TG 22:4_38:5

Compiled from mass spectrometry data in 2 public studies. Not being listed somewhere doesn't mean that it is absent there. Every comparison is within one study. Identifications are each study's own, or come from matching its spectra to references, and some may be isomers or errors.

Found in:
  liver (Mus musculus) — 1 study
  liver tumor (Mus musculus) — 1 study

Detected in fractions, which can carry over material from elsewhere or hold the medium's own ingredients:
  SH-SY5Y cells, endolysosomes (Homo sapiens) — 1 study

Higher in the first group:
  high fat diet vs control diet, both PBS injected — liver of adult male C57BL/6N mice — 14× (n=4)
  tumor vs adjacent liver, high fat diet with diethylnitrosamine — hepatocellular carcinoma tumor tissue of adult male C57BL/6N mice vs liver of adult male C57BL/6N mice — 3.1× (n=4)